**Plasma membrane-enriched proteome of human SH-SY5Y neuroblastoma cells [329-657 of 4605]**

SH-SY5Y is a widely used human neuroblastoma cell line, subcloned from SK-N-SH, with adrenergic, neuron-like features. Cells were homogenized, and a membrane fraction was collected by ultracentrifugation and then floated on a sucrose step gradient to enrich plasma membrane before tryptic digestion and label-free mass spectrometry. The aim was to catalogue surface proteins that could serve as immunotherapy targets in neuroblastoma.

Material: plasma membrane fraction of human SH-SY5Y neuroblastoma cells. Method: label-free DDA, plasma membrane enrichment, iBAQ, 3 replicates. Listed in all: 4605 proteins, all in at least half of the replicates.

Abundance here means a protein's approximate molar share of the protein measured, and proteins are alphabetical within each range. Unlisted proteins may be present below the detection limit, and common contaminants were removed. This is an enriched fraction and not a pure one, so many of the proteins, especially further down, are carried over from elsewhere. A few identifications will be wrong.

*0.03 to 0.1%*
gene	protein name	annotated in
ABCB1	ATP-dependent translocase ABCB1	cell membrane and apical cell membrane
ABCB6	ATP-binding cassette sub-family B member 6	cell membrane and mitochondrion
ABCC1	Multidrug resistance-associated protein 1	cell membrane and basolateral cell membrane
ACP2	Lysosomal acid phosphatase	lysosome
ACTR2	Actin-related protein 2	cytoplasm and cytoskeleton
ADGRL2	Adhesion G protein-coupled receptor L2	postsynaptic cell membrane
AGK	Acylglycerol kinase, mitochondrial	mitochondrion
AHCY	Adenosylhomocysteinase	cytoplasm and melanosome
AHSA1	Activator of 90 kDa heat shock protein ATPase homolog 1	cytoplasm and cytosol
ALCAM	CD166 antigen	cell membrane and cell projection
ANP32A	Acidic leucine-rich nuclear phosphoprotein 32 family member A	nucleus and cytoplasm
ANXA2/ANXA2P2	Annexin A2	secreted and extracellular space
ANXA6	Annexin A6	cytoplasm and melanosome
AP2B1	AP-2 complex subunit beta	cell membrane and membrane
APH1A	Gamma-secretase subunit APH-1A	endoplasmic reticulum and Golgi
ARF1/ARF3	ADP-ribosylation factor 1	Golgi and synapse
ARF5	ADP-ribosylation factor 5	Golgi and cytoplasm
ARHGAP36	Rho GTPase-activating protein 36	
ARL6IP1	ADP-ribosylation factor-like protein 6-interacting protein 1	endomembrane system and endoplasmic reticulum
ARVCF	Splicing regulator ARVCF	cell junction and adherens junction
ASAH1	Acid ceramidase	lysosome and secreted
ATL3	Atlastin-3	endoplasmic reticulum
ATP13A1	Endoplasmic reticulum transmembrane helix translocase	endoplasmic reticulum
ATP1B1	Sodium/potassium-transporting ATPase subunit beta-1	cell membrane and apical cell membrane
ATP5F1D	ATP synthase F(1) complex subunit delta, mitochondrial	mitochondrion
ATP6V0A2	V-type proton ATPase 116 kDa subunit a 2	cell membrane and endosome membrane
ATP6V1C1	V-type proton ATPase subunit C 1	cytoplasmic vesicle and secretory vesicle
ATP6V1D	V-type proton ATPase subunit D	membrane and cytoplasmic vesicle
ATP6V1H	V-type proton ATPase subunit H	cytoplasmic vesicle and clathrin-coated vesicle membrane
BANF1	Barrier-to-autointegration factor	nucleus and chromosome
BET1	BET1 homolog	endoplasmic reticulum and Golgi
BRI3	Membrane protein BRI3	lysosome and cytoplasm
CACNA2D1	Voltage-dependent calcium channel subunit alpha-2/delta-1	membrane and cell membrane
CACYBP	Calcyclin-binding protein	nucleus and cytoplasm
CASK	Peripheral plasma membrane protein CASK	nucleus and cytoplasm
CCDC47	PAT complex subunit CCDC47	endoplasmic reticulum and rough endoplasmic reticulum membrane
CCT2	T-complex protein 1 subunit beta	cytoplasm
CCT3	T-complex protein 1 subunit gamma	cytoplasm
CCT5	T-complex protein 1 subunit epsilon	cytoplasm and cytoskeleton
CCT6A	T-complex protein 1 subunit zeta	cytoplasm
CCT8	T-complex protein 1 subunit theta	cytoplasm and cytoskeleton
CD151	CD151 antigen	cell membrane
CD47	Leukocyte surface antigen CD47	cell membrane
CDC42SE1	CDC42 small effector protein 1	cytoplasm and cytoskeleton
CERS2	Ceramide synthase 2	endoplasmic reticulum
CHP1	Calcineurin B homologous protein 1	nucleus and cytoplasm
CISD2	CDGSH iron-sulfur domain-containing protein 2	endoplasmic reticulum and mitochondrion
CLCN7	H(+)/Cl(-) exchange transporter 7	lysosome
CLTC	Clathrin heavy chain 1	cytoplasmic vesicle membrane and membrane
CNP	2',3'-cyclic-nucleotide 3'-phosphodiesterase	membrane and melanosome
CNPY2	Protein canopy homolog 2	endoplasmic reticulum
COX20	Cytochrome c oxidase assembly protein COX20, mitochondrial	mitochondrion
COX5A	Cytochrome c oxidase subunit 5A, mitochondrial	mitochondrion
COX5B	Cytochrome c oxidase subunit 5B, mitochondrial	mitochondrion
CPD	Carboxypeptidase D	cell membrane
CSE1L	Exportin-2	cytoplasm and nucleus
CSRP2	Cysteine and glycine-rich protein 2	nucleus
CTSB	Cathepsin B	lysosome and melanosome
CTSC	Dipeptidyl peptidase 1	lysosome
CYB561	Transmembrane ascorbate-dependent reductase CYB561	cytoplasmic vesicle and secretory vesicle
CYC1	Cytochrome c1, heme protein, mitochondrial	mitochondrion
CYCS	Cytochrome c	mitochondrion
CYP51A1	Lanosterol 14-alpha demethylase	endoplasmic reticulum and microsome membrane
DBN1	Drebrin	cytoplasm and cell projection
DDOST	Dolichyl-diphosphooligosaccharide--protein glycosyltransferase 48 kDa subunit	endoplasmic reticulum
DDR2	Discoidin domain-containing receptor 2	cell membrane
DHRS7	Dehydrogenase/reductase SDR family member 7	endoplasmic reticulum
DHX9	ATP-dependent RNA helicase A	nucleus and nucleoplasm
DIABLO	Diablo IAP-binding mitochondrial protein	mitochondrion and cytoplasm
DLG1	Disks large homolog 1	cell membrane and basolateral cell membrane
DNAJB11	DnaJ homolog subfamily B member 11	endoplasmic reticulum
DPM1	Dolichol-phosphate mannosyltransferase subunit 1	endoplasmic reticulum
DPYSL2	Dihydropyrimidinase-related protein 2	cytoplasm and cytosol
DPYSL3	Dihydropyrimidinase-related protein 3	cytoplasm and cell projection
EBP	3-beta-hydroxysteroid-Delta(8),Delta(7)-isomerase	endoplasmic reticulum and nucleus
EEF1B2	Elongation factor 1-beta	
EEF1D	Elongation factor 1-delta	nucleus
EFNA5	Ephrin-A5	cell membrane and membrane
EGFR	Epidermal growth factor receptor	cell membrane and endoplasmic reticulum
EMD	Emerin	nucleus
EPB41	Protein 4.1	cytoplasm and cytoskeleton
ERGIC1	Endoplasmic reticulum-Golgi intermediate compartment protein 1	endoplasmic reticulum and Golgi
ERLIN2	Erlin-2	endoplasmic reticulum
ERO1A	ERO1-like protein alpha	endoplasmic reticulum and Golgi
ERP44	Endoplasmic reticulum resident protein 44	endoplasmic reticulum
ESYT1	Extended synaptotagmin-1	endoplasmic reticulum and cell membrane
EXTL2	Exostosin-like 2	endoplasmic reticulum and secreted
FADS2	Acyl-CoA 6-desaturase	endoplasmic reticulum
FAF2	FAS-associated factor 2	cytoplasm and lipid droplet
FAM3C	Protein FAM3C	secreted and cytoplasmic vesicle
FARP1	FERM, ARHGEF and pleckstrin domain-containing protein 1	cell membrane and synapse
FASN	Fatty acid synthase	cytoplasm and melanosome
FAU	Ubiquitin-like FUBI-ribosomal protein eS30 fusion protein	cytoplasm and nucleus
FEN1	Flap endonuclease 1	nucleus and nucleolus
FERMT2	Fermitin family homolog 2	cytoplasm and cell cortex
GBA1	Lysosomal acid glucosylceramidase	lysosome
GDAP1	Ganglioside-induced differentiation-associated protein 1	mitochondrion and cytoplasm
GDI2	Rab GDP dissociation inhibitor beta	cytoplasm and membrane
GLB1	Beta-galactosidase	lysosome and cytoplasm
GLG1	Golgi apparatus protein 1	Golgi and cytoplasm
GNA11	Guanine nucleotide-binding protein subunit alpha-11	cell membrane and cytoplasm
GNS	N-acetylglucosamine-6-sulfatase	lysosome
GOLGA7	Golgin subfamily A member 7	Golgi
GOLIM4	Golgi integral membrane protein 4	Golgi and endosome membrane
GOSR2	Golgi SNAP receptor complex member 2	Golgi and endoplasmic reticulum
GPC2	Glypican-2	cell membrane and secreted
GPC6	Glypican-6	cell membrane and secreted
GPX7	Glutathione peroxidase 7	secreted
GTF2I	General transcription factor II-I	cytoplasm and nucleus
H1-0	Histone H1.0	nucleus and chromosome
H2AZ2/H2AZ1	Histone H2A.V	nucleus and chromosome
HACD3	Very-long-chain (3R)-3-hydroxyacyl-CoA dehydratase 3	endoplasmic reticulum
HINT1	Adenosine 5'-monophosphoramidase HINT1	cytoplasm and nucleus
HM13	Signal peptide peptidase	endoplasmic reticulum and membrane
HMGB2	High mobility group protein B2	nucleus and chromosome
HMOX2	Heme oxygenase 2	microsome membrane and endoplasmic reticulum
HNRNPA3	Heterogeneous nuclear ribonucleoprotein A3	nucleus
HNRNPD	Heterogeneous nuclear ribonucleoprotein D0	nucleus and cytoplasm
HNRNPH1	Heterogeneous nuclear ribonucleoprotein H	nucleus and nucleoplasm
HNRNPL	Heterogeneous nuclear ribonucleoprotein L	nucleus and nucleoplasm
HNRNPR	Heterogeneous nuclear ribonucleoprotein R	nucleus and microsome
HSD17B11	Estradiol 17-beta-dehydrogenase 11	endoplasmic reticulum and lipid droplet
HSD17B12	Very-long-chain 3-oxoacyl-CoA reductase	endoplasmic reticulum
HSPA6/HSPA7	Heat shock 70 kDa protein 6	
HSPA9	Stress-70 protein, mitochondrial	mitochondrion and nucleus
HSPE1	10 kDa heat shock protein, mitochondrial	mitochondrion
HYOU1	Hypoxia up-regulated protein 1	endoplasmic reticulum
IER3IP1	Immediate early response 3-interacting protein 1	endoplasmic reticulum
IGF1R	Insulin-like growth factor 1 receptor	cell membrane
ILF2	Interleukin enhancer-binding factor 2	nucleus and nucleolus
ILF3	Interleukin enhancer-binding factor 3	nucleus and nucleolus
ITGAV	Integrin alpha-V	cell membrane and cell junction
JAGN1	Protein jagunal homolog 1	endoplasmic reticulum
KDELR2	ER lumen protein-retaining receptor 2	endoplasmic reticulum and Golgi
KIDINS220	Kinase D-interacting substrate of 220 kDa	membrane and late endosome
KPNB1	Importin subunit beta-1	cytoplasm and nucleus
KTN1	Kinectin	endoplasmic reticulum
LETM1	Mitochondrial proton/calcium exchanger protein	mitochondrion
LNPK	Endoplasmic reticulum junction formation protein lunapark	endoplasmic reticulum
LYPLA2	Acyl-protein thioesterase 2	cytoplasm
M6PR	Cation-dependent mannose-6-phosphate receptor	lysosome
MAOA	Amine oxidase [flavin-containing] A	mitochondrion
MAP1LC3B/MAP1LC3B2	Microtubule-associated protein 1 light chain 3 beta	cytoplasmic vesicle and autophagosome membrane
MDK	Midkine	secreted
MESD	LRP chaperone MESD	endoplasmic reticulum
MGST1	Microsomal glutathione S-transferase 1	endoplasmic reticulum and mitochondrion
MGST3	Glutathione S-transferase 3, mitochondrial	mitochondrion
MICOS10	MICOS complex subunit MIC10	mitochondrion
MIF	Macrophage migration inhibitory factor	secreted and cytoplasm
MLEC	Malectin	endoplasmic reticulum
MOGS	Mannosyl-oligosaccharide glucosidase	endoplasmic reticulum
MPZL1	Myelin protein zero-like protein 1	membrane
MRC2	C-type mannose receptor 2	membrane
MRPL12	Large ribosomal subunit protein bL12m	mitochondrion
MT-CO2	Cytochrome c oxidase subunit 2	mitochondrion
MTCH2	Mitochondrial carrier homolog 2	mitochondrion
MTDH	Protein LYRIC	endoplasmic reticulum and nucleus
MTPN	Myotrophin	cytoplasm and nucleus
MTX2	Metaxin-2	mitochondrion
MYADM	Myeloid-associated differentiation marker	membrane
MYH10	Myosin-10	cell projection and lamellipodium
MYL6	Myosin light polypeptide 6	
MYL6B	Myosin light chain 6B	
MYO1C	Unconventional myosin-Ic	cytoplasm and nucleus
NAP1L1	Nucleosome assembly protein 1-like 1	nucleus and melanosome
NAPA	Alpha-soluble NSF attachment protein	cell membrane
NCAM1	Neural cell adhesion molecule 1	cell membrane and secreted
NDUFA5	NADH dehydrogenase [ubiquinone] 1 alpha subcomplex subunit 5	mitochondrion
NDUFA8	NADH dehydrogenase [ubiquinone] 1 alpha subcomplex subunit 8	mitochondrion
NDUFB10	NADH dehydrogenase [ubiquinone] 1 beta subcomplex subunit 10	mitochondrion
NENF	Neudesin	secreted and extracellular space
NNT	NAD(P) transhydrogenase, mitochondrial	mitochondrion
NONO	Non-POU domain-containing octamer-binding protein	nucleus and nucleolus
NSF	Vesicle-fusing ATPase	cytoplasm
NUCB2	Nucleobindin-2	Golgi and membrane
OCC1	Overexpressed in colon carcinoma 1 protein	
OSTC	Oligosaccharyltransferase complex subunit OSTC	endoplasmic reticulum and membrane
P4HA1	Prolyl 4-hydroxylase subunit alpha-1	endoplasmic reticulum
PA2G4	Proliferation-associated protein 2G4	cytoplasm and nucleus
PACC1	Proton-activated chloride channel	cell membrane
PAICS	Bifunctional phosphoribosylaminoimidazole carboxylase/phosphoribosylaminoimidazole succinocarboxamide synthetase	
PANX1	Pannexin-1	cell membrane and endoplasmic reticulum
PARK7	Parkinson disease protein 7	cell membrane and cytoplasm
PARP1	Poly [ADP-ribose] polymerase 1	chromosome and nucleus
PCBP1	Poly(rC)-binding protein 1	nucleus and cytoplasm
PCBP2	Poly(rC)-binding protein 2	nucleus and cytoplasm
PCYOX1	Prenylcysteine oxidase 1	lysosome
PI4K2A	Phosphatidylinositol 4-kinase type 2-alpha	Golgi and membrane raft
PIP4P1	Type 1 phosphatidylinositol 4,5-bisphosphate 4-phosphatase	late endosome membrane and lysosome
PIP4P2	Type 2 phosphatidylinositol 4,5-bisphosphate 4-phosphatase	late endosome membrane and lysosome
PLXNB2	Plexin-B2	cell membrane
PON2	Serum paraoxonase/arylesterase 2	membrane
PPP2R1A	Serine/threonine-protein phosphatase 2A 65 kDa regulatory subunit A alpha isoform	cytoplasm and nucleus
PRCP	Lysosomal Pro-X carboxypeptidase	lysosome
PRDX4	Peroxiredoxin-4	cytoplasm and endoplasmic reticulum
PRDX6	Peroxiredoxin-6	cytoplasm and lysosome
PRXL2A	Peroxiredoxin-like 2A	cytoplasm and secreted
PSMA5	Proteasome subunit alpha type-5	cytoplasm and nucleus
PSMA7	Proteasome subunit alpha type-7	cytoplasm and nucleus
PTBP1	Polypyrimidine tract-binding protein 1	nucleus
PTGES3	Prostaglandin E synthase 3	cytoplasm
PTGFRN	Prostaglandin F2 receptor negative regulator	endoplasmic reticulum and Golgi
PTPN1	Tyrosine-protein phosphatase non-receptor type 1	endoplasmic reticulum
PTTG1IP	Pituitary tumor-transforming gene 1 protein-interacting protein	membrane and cytoplasm
RAB13	Ras-related protein Rab-13	cell membrane and cytoplasmic vesicle membrane
RAB18	Ras-related protein Rab-18	endoplasmic reticulum and Golgi
RAB1B	Ras-related protein Rab-1B	cytoplasm and membrane
RAB21	Ras-related protein Rab-21	endoplasmic reticulum and Golgi
RAB39B	Ras-related protein Rab-39B	cell membrane and cytoplasmic vesicle membrane
RACK1	Small ribosomal subunit protein RACK1	cell membrane and cytoplasm
RAP1A	Ras-related protein Rap-1A	cell membrane and cytoplasm
RAP2B	Ras-related protein Rap-2b	recycling endosome membrane
RAP2C	Ras-related protein Rap-2c	cytoplasm and recycling endosome membrane
RBMX	RNA-binding motif protein, X chromosome	nucleus
RBP1	Retinol-binding protein 1	cytoplasm and lipid droplet
RDH11	Retinol dehydrogenase 11	endoplasmic reticulum
REEP5	Receptor expression-enhancing protein 5	endoplasmic reticulum and sarcoplasmic reticulum membrane
RER1	Protein RER1	Golgi
RP2	Protein XRP2	cell membrane and cell projection
RPL26	Large ribosomal subunit protein uL24	cytoplasm
RPL37A	Large ribosomal subunit protein eL43	cytoplasm
RPL38	Large ribosomal subunit protein eL38	cytoplasm
RPL39P5/RPL39	Putative ribosomal protein eL39-like 5	
RPS10/RPS10P5	Small ribosomal subunit protein eS10	cytoplasm and nucleus
RPS12	Small ribosomal subunit protein eS12	cytoplasm and nucleus
RPS15	Small ribosomal subunit protein uS19	cytoplasm
RPS16	Small ribosomal subunit protein uS9	cytoplasm and nucleus
RPS17	Small ribosomal subunit protein eS17	cytoplasm and nucleus
RPS23	Small ribosomal subunit protein uS12	cytoplasm and cytosol
RPS24	Small ribosomal subunit protein eS24	cytoplasm and nucleus
RPS26/RPS26P11	Small ribosomal subunit protein eS26	cytoplasm and cytosol
RPS29	Small ribosomal subunit protein uS14	cytoplasm and cytosol
RPS3A	Small ribosomal subunit protein eS1	cytoplasm and nucleus
RPSA	Small ribosomal subunit protein uS2	cell membrane and cytoplasm
RTN1	Reticulon-1	endoplasmic reticulum and Golgi
RUVBL1	RuvB-like 1	nucleus and nucleoplasm
SACM1L	Phosphatidylinositol-3-phosphatase SAC1	endoplasmic reticulum and Golgi
SCAMP2	Secretory carrier-associated membrane protein 2	Golgi and recycling endosome membrane
SCAMP4	Secretory carrier-associated membrane protein 4	membrane
SCCPDH	Saccharopine dehydrogenase-like oxidoreductase	
SCRIB	Protein scribble homolog	cell membrane and cell junction
SEC11A	Signal peptidase complex catalytic subunit SEC11A	endoplasmic reticulum
SEC61A1	Protein transport protein Sec61 subunit alpha isoform 1	endoplasmic reticulum
SEC61G	Protein transport protein Sec61 subunit gamma	endoplasmic reticulum
SEPTIN2	Septin-2	cytoplasm and cytoskeleton
SEPTIN7	Septin-7	cytoplasm and chromosome
SERBP1	SERPINE1 mRNA-binding protein 1	cytoplasm and nucleus
SFPQ	Splicing factor, proline- and glutamine-rich	nucleus and cytoplasm
SLC10A4	Sodium/bile acid cotransporter 4	cell membrane
SLC12A2	Solute carrier family 12 member 2	basolateral cell membrane
SLC1A4	Neutral amino acid transporter A	membrane and melanosome
SLC25A11	Mitochondrial 2-oxoglutarate/malate carrier protein	mitochondrion
SLC25A13	Electrogenic aspartate/glutamate antiporter SLC25A13, mitochondrial	mitochondrion
SLC25A5	ADP/ATP translocase 2	mitochondrion and membrane
SLC31A1	High affinity copper uptake protein 1	cell membrane and early endosome membrane
SLC35F6	Solute carrier family 35 member F6	mitochondrion and lysosome
SLC38A2	Sodium-coupled neutral amino acid symporter 2	cell membrane
SLC39A14	Metal cation symporter ZIP14	cell membrane and apical cell membrane
SLC7A1	High affinity cationic amino acid transporter 1	cell membrane
SOD1	Superoxide dismutase [Cu-Zn]	cytoplasm and nucleus
SORCS1	VPS10 domain-containing receptor SorCS1	membrane
SPCS2	Signal peptidase complex subunit 2	endoplasmic reticulum
SPCS3	Signal peptidase complex subunit 3	endoplasmic reticulum
SPNS1	Protein spinster homolog 1	lysosome and mitochondrion
SPRY4	Protein sprouty homolog 4	cytoplasm and cell projection
SPTAN1	Spectrin alpha chain, non-erythrocytic 1	cytoplasm and cytoskeleton
SPTBN1	Spectrin beta chain, non-erythrocytic 1	cytoplasm and cytoskeleton
SRP14	Signal recognition particle 14 kDa protein	cytoplasm
SRPRB	Signal recognition particle receptor subunit beta	endoplasmic reticulum
SSR1	Translocon-associated protein subunit alpha	endoplasmic reticulum
STARD3NL	STARD3 N-terminal-like protein	late endosome membrane
STIP1	Stress-induced-phosphoprotein 1	cytoplasm and nucleus
STT3A	Dolichyl-diphosphooligosaccharide--protein glycosyltransferase subunit STT3A	endoplasmic reticulum
STX3	Syntaxin-3	apical cell membrane and nucleus
STX4	Syntaxin-4	cell membrane and cell projection
STX8	Syntaxin-8	membrane
STXBP1	Syntaxin-binding protein 1	cytoplasm and cytosol
SV2A	Synaptic vesicle glycoprotein 2A	presynapse and cytoplasmic vesicle
SYNCRIP	Heterogeneous nuclear ribonucleoprotein Q	cytoplasm and microsome
SYNGR2	Synaptogyrin-2	cytoplasmic vesicle membrane and cytoplasmic vesicle
SYPL1	Synaptophysin-like protein 1	cytoplasmic vesicle membrane and melanosome
TAGLN2	Transgelin-2	
TCP1	T-complex protein 1 subunit alpha	cytoplasm and cytosol
TIMM13	Mitochondrial import inner membrane translocase subunit Tim13	mitochondrion
TIMM50	Mitochondrial import inner membrane translocase subunit TIM50	mitochondrion and nucleus
TM9SF4	Transmembrane 9 superfamily member 4	membrane and Golgi
TMEM165	Putative divalent cation/proton antiporter TMEM165	Golgi
TMEM167A	Protein kish-A	Golgi
TMEM192	Transmembrane protein 192	lysosome and late endosome
TMEM258	Dolichyl-diphosphooligosaccharide--protein glycosyltransferase subunit TMEM258	membrane and endoplasmic reticulum
TMEM43	Transmembrane protein 43	endoplasmic reticulum and nucleus
TMEM9	Proton-transporting V-type ATPase complex assembly regulator TMEM9	lysosome and late endosome membrane
TMT1A	Thiol S-methyltransferase TMT1A	lipid droplet and endoplasmic reticulum
TMX1	Thioredoxin-related transmembrane protein 1	endoplasmic reticulum and mitochondrion
TOMM20	Mitochondrial import receptor subunit TOM20 homolog	mitochondrion
TOMM40	Mitochondrial import receptor subunit TOM40 homolog	mitochondrion
TPM3	Tropomyosin alpha-3 chain	cytoplasm and cytoskeleton
TPT1	Translationally-controlled tumor protein	cytoplasm
TRIM28	Transcription intermediary factor 1-beta	nucleus
TSPAN3	Tetraspanin-3	membrane
TSPAN6	Tetraspanin-6	membrane
TUBA1A	Tubulin alpha-1A chain	cytoplasm and cytoskeleton
TUBB8	Tubulin beta-8 chain	cytoplasm and cytoskeleton
TXNDC12	Thioredoxin domain-containing protein 12	endoplasmic reticulum
TXNDC5	Thioredoxin domain-containing protein 5	endoplasmic reticulum
UBE2G2	Ubiquitin-conjugating enzyme E2 G2	endoplasmic reticulum and lipid droplet
UBE2N	Ubiquitin-conjugating enzyme E2 N	nucleus and cytoplasm
UGGT1	UDP-glucose:glycoprotein glucosyltransferase 1	endoplasmic reticulum
UQCR10	Cytochrome b-c1 complex subunit 9	mitochondrion
UQCRB	Cytochrome b-c1 complex subunit 7	mitochondrion
UQCRC1	Cytochrome b-c1 complex subunit 1, mitochondrial	mitochondrion
UQCRC2	Cytochrome b-c1 complex subunit 2, mitochondrial	mitochondrion
UQCRH/UQCRHL	Cytochrome b-c1 complex subunit 6, mitochondrial	mitochondrion
VAMP2	Vesicle-associated membrane protein 2	cytoplasmic vesicle and secretory vesicle
VCP	Transitional endoplasmic reticulum ATPase	cytoplasm and cytosol
VDAC3	Non-selective voltage-gated ion channel VDAC3	mitochondrion and membrane
VKORC1	Vitamin K epoxide reductase complex subunit 1	endoplasmic reticulum
VKORC1L1	Vitamin K epoxide reductase complex subunit 1-like protein 1	endoplasmic reticulum
VMP1	Vacuole membrane protein 1	endoplasmic reticulum and cell membrane
VSNL1	Visinin-like protein 1	
VTI1B	Vesicle transport through interaction with t-SNAREs homolog 1B	early endosome membrane and late endosome membrane
XRCC5	X-ray repair cross-complementing protein 5	nucleus and nucleolus
XRCC6	X-ray repair cross-complementing protein 6	nucleus and chromosome
YIF1B	Protein YIF1B	endoplasmic reticulum and Golgi
YKT6	Synaptobrevin homolog YKT6	cytoplasm and cytosol
YWHAB	14-3-3 protein beta/alpha	cytoplasm and melanosome
YWHAH	14-3-3 protein eta	

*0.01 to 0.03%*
symbol	protein name	annotated in
ARL8A	ADP-ribosylation factor-like protein 8A	late endosome membrane and lysosome
CCT7	T-complex protein 1 subunit eta	cytoplasm